Anxa2 (Annexin) in Mesocricetus auratus

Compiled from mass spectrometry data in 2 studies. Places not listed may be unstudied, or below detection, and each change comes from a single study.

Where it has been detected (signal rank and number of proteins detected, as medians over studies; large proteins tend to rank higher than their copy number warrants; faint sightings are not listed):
- BHK-21 cells [#3 of 7000 (1 study)]
- inferior colliculus [#1100 of 5000 (1 study)]

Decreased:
- hamster BHK-21 fibroblast cells; 4 °C cold exposure vs 37 °C: 1.3x (n=4)